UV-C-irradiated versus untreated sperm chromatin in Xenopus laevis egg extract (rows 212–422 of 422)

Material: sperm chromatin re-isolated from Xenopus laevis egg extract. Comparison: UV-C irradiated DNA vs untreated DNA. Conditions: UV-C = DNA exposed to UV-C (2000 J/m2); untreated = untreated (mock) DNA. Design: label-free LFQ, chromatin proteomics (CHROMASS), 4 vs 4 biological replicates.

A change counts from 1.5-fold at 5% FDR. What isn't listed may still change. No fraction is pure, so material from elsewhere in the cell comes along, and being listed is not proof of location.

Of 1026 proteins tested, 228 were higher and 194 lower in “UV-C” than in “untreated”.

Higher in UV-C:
14-3-3 protein theta (XELAEV_18028033mg): 3.2×, q=0.005; MGC115611 protein (cul4b): 3.2×, q=0.0001; MGC115064 protein (MGC115064): 3.1×, q=0.005; MGC79131 protein (MGC79131): 3.1×, q=0.03; MGC81344 protein (etaa1): 3.1×, q=0.002; Sperm-specific nuclear basic protein 1 (XELAEV_18025910mg): 3.1×, q=0.02; COP9 signalosome complex subunit 8 (csn8): 3.1×, q=0.0002; Bifunctional 3'-5' exonuclease/ATP-dependent helicase WRN (wrn): 3.1×, q=0.001; Maternal DNA replication licensing factor mcm3 (mmcm3): 3×, q=0.04; DNA replication licensing factor mcm5-A (mcm5-a/mcm5-b): 3×, q=0.007; Uncharacterized protein (XELAEV_18012272mg): 3×, q=0.0002; U2 snRNP auxiliary factor large subunit (u2af2): 3×, q=0.01; Alpha-enolase (eno1): 3×, q=0.05; Remodeling and spacing factor 1 (HBXAP): 2.9×, q=0.0002; LOC100037065 protein (siva1): 2.9×, q=0.003; General transcription and DNA repair factor IIH helicase subunit XPD (ercc2): 2.9×, q=0.0005; Fructose-bisphosphate aldolase (aldoa): 2.9×, q=0.03; Uncharacterized protein (gtf2h5): 2.9×, q=0.03.
DNA ligase (lig1): 2.9×, q=0.02; General transcription factor IIH subunit 4 (gtf2h4): 2.9×, q=0.0002; Uncharacterized protein (XELAEV_18039612mg): 2.9×, q=0.0008; Nuclear cap-binding protein subunit 1-A (ncbp1-a): 2.9×, q=0.004; L-lactate dehydrogenase B chain (ldhb/ldhc/ldha): 2.9×, q=0.02; Fanconi anemia protein (fancm): 2.9×, q=0.002; Tubulin alpha chain (LOC397931): 2.9×, q=0.02; Uncharacterized protein LOC496036 isoform X1 (LOC496036): 2.8×, q=0.003; Tubulin alpha chain (tuba1a): 2.8×, q=0.04; Transitional endoplasmic reticulum ATPase (vcp): 2.8×, q=0.0003; MGC69167 protein (cul2): 2.8×, q=0.03; Poly(ADP-ribose) polymerase 2 S homeolog isoform X1 (parp2.S): 2.7×, q=0.0008; Lupus La protein homolog B (ssb-b): 2.7×, q=0.005; Uncharacterized protein gcna.L isoform X1 (XELAEV_18038639mg): 2.7×, q=0.001; ATP-dependent DNA helicase Q5 (recql5): 2.7×, q=0.0007; FACT complex subunit SSRP1 (ssrp1): 2.7×, q=0.001; Acidic leucine-rich nuclear phosphoprotein 32 family member E (anp32e): 2.6×, q=0.01; Ywhaq-prov protein (ywhaq): 2.6×, q=0.02.
General transcription factor IIF subunit 2 (gtf2f2): 2.6×, q=0.05; Serine/threonine-protein kinase Chk1 (chek1): 2.6×, q=0.04; Profilin (MGC64293): 2.5×, q=0.007; Uncharacterized protein (pclaf): 2.5×, q=0.002; Adenosylhomocysteinase B (ahcy-b/ahcy-a): 2.5×, q=0.05; MGC81442 protein (sub1): 2.5×, q=0.01; MGC85182 protein (dnajc9): 2.5×, q=0.008; Tubulin beta-4 chain (tubb4/tubb2): 2.5×, q=0.03; Uncharacterized protein (XELAEV_18026411mg): 2.4×, q=0.03; Atrip protein (atrip): 2.4×, q=0.002; Psmc4 protein (psmc4): 2.4×, q=0.01; HTH CENPB-type domain-containing protein (A5D8N3): 2.4×, q=0.001; Cyclin-H (ccnh): 2.4×, q=0.003; Serine/threonine-protein phosphatase (ppp3cc): 2.4×, q=0.02; Uncharacterized protein LOC108697634 isoform X4 (XELAEV_18037493mg): 2.4×, q=0.002; Exportin-2 (XELAEV_18046130mg): 2.4×, q=0.03; Polyubiquitin (ubb): 2.4×, q=0.002; Nucleosome assembly protein 1-like 1-B (nap1l1-b): 2.3×, q=0.04.
Bromodomain and WD repeat-containing protein 3 isoform X2 (brwd3): 2.3×, q=0.001; Uncharacterized protein (XELAEV_18008548mg): 2.3×, q=0.004; Cullin-4A (LOC100158294): 2.3×, q=0.0009; Structural maintenance of chromosomes protein 5 (smc5): 2.3×, q=0.02; 14-3-3 protein zeta (ywhaz): 2.3×, q=0.02; Paics-prov protein (paics.1): 2.3×, q=0.04; T-complex polypeptide 1 (TCP1): 2.2×, q=0.04; DNA replication complex GINS protein PSF2 (gins2): 2.2×, q=0.02; Uncharacterized protein (RAD26): 2.2×, q=0.005; POU domain, class 2, transcription factor 1 (pou2f1/pou2f3.L/pou2f3.S): 2.2×, q=0.03; Transcription factor Sox-3-A (sox3-a): 2.2×, q=0.02; MGC78983 protein (MGC78983): 2.2×, q=0.02; creatine kinase (ckb): 2.2×, q=0.04; 26S proteasome regulatory subunit 7 (psmc2): 2.2×, q=0.005; Npl4 protein (nploc4): 2.1×, q=0.01; CDK-activating kinase assembly factor MAT1 (mnat1): 2.1×, q=0.003; Uncharacterized protein (XELAEV_18016957mg): 2.1×, q=0.02; FACT complex subunit SPT16 (supt16h): 2.1×, q=0.001.
Eukaryotic translation initiation factor 2 subunit 1 (eif2s1): 2×, q=0.04; RecQ-like DNA helicase BLM (XELAEV_18018489mg): 2×, q=0.007; MGC131153 protein (l3mbtl3): 2×, q=0.008; ATP-dependent DNA helicase (recql): 2×, q=0.03; DNA topoisomerase 2-binding protein 1-A (topbp1-A/topbp1-B): 2×, q=0.005; Uncharacterized protein (pls3): 1.9×, q=0.03; MGC83233 protein (MGC83233): 1.9×, q=0.03; Probable histone deacetylase 1-A (hdac1-a): 1.9×, q=0.04; 14-3-3 protein epsilon (ywhae): 1.9×, q=0.04; MGC80043 protein (homez): 1.9×, q=0.008; Proteasome subunit alpha type-7-B (psma7-b/psma7-a): 1.9×, q=0.02; E3 ubiquitin-protein ligase RNF168 (rnf168): 1.9×, q=0.01; Proteasome subunit alpha type (psma6): 1.9×, q=0.01; Ribonucleoside-diphosphate reductase (XELAEV_18016520mg): 1.9×, q=0.008; LOC414678 protein (LOC414678): 1.8×, q=0.04; 26S proteasome subunit (xrpn10): 1.8×, q=0.04; DNA ligase (lig3): 1.8×, q=0.03; Tdp1-prov protein (tdp1): 1.8×, q=0.03.
Elongation factor 2 (eef2.1.L): 1.8×, q=0.01; RecQ-like DNA helicase BLM (blm): 1.8×, q=0.01; Uncharacterized protein (psmd11): 1.8×, q=0.01; Chromosome-associated kinesin KIF4 (kif4): 1.8×, q=0.03; Proteasome subunit beta type (LOC100127332): 1.8×, q=0.02; DNA topoisomerase (XELAEV_18045560mg): 1.8×, q=0.005; LOC446966 protein (LOC446966): 1.8×, q=0.03; Proteasome subunit beta type (LOC397716): 1.8×, q=0.02; Partner and localizer of BRCA2 (LOC733293): 1.7×, q=0.04; Fidgetin-like protein 1 (fignl1): 1.7×, q=0.01; SMC5-SMC6 complex localization factor protein 2-like (XELAEV_18034644mg): 1.7×, q=0.009; MGC81140 protein (lap3): 1.7×, q=0.04; Acidic leucine-rich nuclear phosphoprotein 32 family member A (anp32a): 1.7×, q=0.05; RecQ-mediated genome instability protein 1 (rmi1): 1.7×, q=0.01; 26S proteasome regulatory subunit 6A-A (psmc3-a/psmc3-b): 1.6×, q=0.01; DNA repair protein RAD51 homolog B (rad51-b): 1.6×, q=0.01; Cell division control protein 45 homolog (cdc45): 1.6×, q=0.04; Histone chaperone asf1a-B (asf1ab): 1.6×, q=0.03.
LOC100158435 protein (nsmce4a): 1.6×, q=0.04; DNA repair protein RAD51 homolog A (rad51-a): 1.6×, q=0.05; Uncharacterized protein (XELAEV_18030905mg): 1.6×, q=0.03; Coiled-coil domain containing 62 L homeolog (ccdc62): 1.6×, q=0.02; WD repeat-containing protein 76 (wdr76): 1.6×, q=0.03; Transcription factor Sox-3-B (sox3-b): 1.6×, q=0.03; Uncharacterized protein (XELAEV_18032341mg): 1.6×, q=0.03; Ribonuclease H1 (rnaseh1): 1.5×, q=0.03.

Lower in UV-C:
PHD finger protein 10 (phf10): 2.1×, q=0.006; Uncharacterized protein (nop10): 2.1×, q=0.008; Coronin (coro1c): 2.1×, q=0.005; Histone-lysine N-methyltransferase SUV39H1 (suv39h1): 2.1×, q=0.007; Uncharacterized protein (XELAEV_18039070mg): 2.1×, q=0.03; Dynactin subunit 1 (dctn1): 2.1×, q=0.008; Uncharacterized protein (XELAEV_18018893mg): 2.1×, q=0.004; LOC398558 protein (LOC398558): 2×, q=0.04; Importin subunit alpha (XELAEV_18014433mg): 2×, q=0.04; Cytoplasmic dynein light-intermediate chain 1 (dync1li1): 2×, q=0.01; Treslin (ticrr): 2×, q=0.04; Formin-2 (fmn2): 2×, q=0.03; Uncharacterized protein (XELAEV_18011503mg): 2×, q=0.03; LOC397919 protein (LOC397919): 2×, q=0.03; MGC82172 protein (MGC82172): 2×, q=0.006; Uncharacterized protein (XELAEV_18011670mg): 2×, q=0.04; BRD4-interacting chromatin-remodeling complex-associated protein isoform X3 (bicra): 2×, q=0.005; Splicing factor, proline- and glutamine-rich isoform X1 (sfpq): 2×, q=0.002; MGC78950 protein (MGC78950): 2×, q=0.03; Heterochromatin protein 1 gamma (XHp1-gamma): 2×, q=0.001; MGC68765 protein (smtn): 2×, q=0.01; Nuclear and meiotic actin-bundling kinesin (NabKin): 2×, q=0.009; Uncharacterized protein (XELAEV_18041763mg): 2×, q=0.02; Pc1 protein (cbx2): 2×, q=0.01; MGC83295 protein (nup205): 2×, q=0.004; Drebrin (XELAEV_18017300mg): 1.9×, q=0.007; AT-rich interactive domain-containing protein 2 isoform X1 (LOC100158273): 1.9×, q=0.002; Protein outspread isoform X1 (mprip): 1.9×, q=0.008.
Uncharacterized protein (XELAEV_18038116mg): 1.9×, q=0.03; Histone H2A (hist1h2aa): 1.9×, q=0.008; Smoothelin isoform X1 (MGC115008): 1.9×, q=0.006; LIM domain and actin-binding protein 1 isoform X1 (lima1): 1.9×, q=0.01; Breast and ovarian cancer susceptibility protein (BRCA1): 1.9×, q=0.03; Zinc finger MYM-type containing 4 L homeolog (zmym4): 1.9×, q=0.02; MGC81210 protein (ccnt2): 1.9×, q=0.03; Uncharacterized protein (XELAEV_180328791mg): 1.9×, q=0.008; Sec13l1 protein (sec13): 1.9×, q=0.007; Uncharacterized protein (ints1): 1.9×, q=0.04; Uncharacterized protein (atf7ip): 1.9×, q=0.002; Polr2ka protein (polr2k): 1.9×, q=0.03; Chromodomain Y-like protein isoform X1 (cdyl): 1.9×, q=0.007; Large ribosomal subunit protein uL2 (rpl8): 1.9×, q=0.02; Zinc finger protein 687 (XELAEV_18040895mg): 1.9×, q=0.02; Uncharacterized protein (bcl7a): 1.9×, q=0.02; Nuclear pore complex protein Nup153 (XELAEV_18033482mg): 1.9×, q=0.01; Cytoplasmic dynein 1 intermediate chain 2 (dync1i2): 1.9×, q=0.01; Nucleoporin CAN (nup214): 1.9×, q=0.008; Serine/threonine protein phosphatase 2A regulatory subunit (ppp2r5a): 1.9×, q=0.03; Rangap1-prov protein (rangap1): 1.8×, q=0.04; DNA topoisomerase I (top1.2): 1.8×, q=0.03; Large ribosomal subunit protein uL4A (rpl4-a/rpl4-b): 1.8×, q=0.01; Uncharacterized protein (nhp2): 1.8×, q=0.03; histone acetyltransferase (ep300): 1.8×, q=0.01; Rbbp5-prov protein (rbbp5): 1.8×, q=0.04; Uncharacterized protein (rpl23a): 1.8×, q=0.04; Cbx5-prov protein (cbx5): 1.8×, q=0.01.
MGC69166 protein (MGC69166): 1.8×, q=0.007; MGC80961 protein (cttn): 1.8×, q=0.02; Uncharacterized protein (XELAEV_18041489mg): 1.8×, q=0.004; GMNN protein (gmnn): 1.8×, q=0.04; Uncharacterized protein (XELAEV_18013645mg): 1.8×, q=0.01; tRNA (34-2'-O)-methyltransferase regulator WDR6 (wdr6): 1.8×, q=0.02; Rpl3-prov protein (rpl3): 1.8×, q=0.04; LOC445833 protein (LOC445833): 1.8×, q=0.03; Uncharacterized protein (XELAEV_18015150mg): 1.8×, q=0.01; Mediator of RNA polymerase II transcription subunit 15 (med15): 1.8×, q=0.02; Uncharacterized protein (XELAEV_18013925mg): 1.8×, q=0.03; LOC100127317 protein (LOC100127317): 1.8×, q=0.009; rRNA 2'-O-methyltransferase fibrillarin (fbl): 1.8×, q=0.04; E(Y)1 protein (taf9b): 1.8×, q=0.008; MGC82267 protein (MGC82267): 1.7×, q=0.04; Histone-lysine N-methyltransferase (setdb1): 1.7×, q=0.02; Uncharacterized protein (XELAEV_18013768mg): 1.7×, q=0.02; RuvB-like 1 (ruvbl1): 1.7×, q=0.007; Uncharacterized protein (XELAEV_18022865mg): 1.7×, q=0.04; Uncharacterized protein (XELAEV_18030736mg): 1.7×, q=0.02; RuvB-like 2 (ruvbl2): 1.7×, q=0.005; Mesoderm induction early response protein 2 isoform X2 (XELAEV_18009925mg): 1.7×, q=0.02; Uncharacterized protein (XELAEV_18045289mg): 1.7×, q=0.008; MGC82844 protein (rpl30): 1.7×, q=0.03; Lmnb1-prov protein (lmnb1): 1.7×, q=0.01; Mitotic deacetylase-associated SANT domain protein isoform X2 (elmsan1): 1.6×, q=0.009; Uncharacterized protein (XELAEV_18023860mg): 1.6×, q=0.03; Lamin-L(III) isoform X3 (MGC131227): 1.6×, q=0.03.
54 kD nuclear RNA-binding protein (p54nrb): 1.6×, q=0.02; Regulator of chromosome condensation (rcc1): 1.6×, q=0.01; Midasin (XELAEV_18027277mg): 1.6×, q=0.03; Uncharacterized protein (sf3b3): 1.6×, q=0.03; Centromere protein K (cenpk): 1.6×, q=0.04; Brg1 (smarca4.S): 1.6×, q=0.02; MGC53266 protein (XELAEV_18009547mg): 1.5×, q=0.009; Targeting protein for Xklp2-A (tpx2-a): 1.5×, q=0.03; SWI/SNF-related matrix-associated actin-dependent regulator of chromatin subfamily D member 1 (XELAEV_18016094mg): 1.5×, q=0.04; MGC114939 protein (MGC114939): 1.5×, q=0.03; Lamin-B3 (lmnb3.L): 1.5×, q=0.03.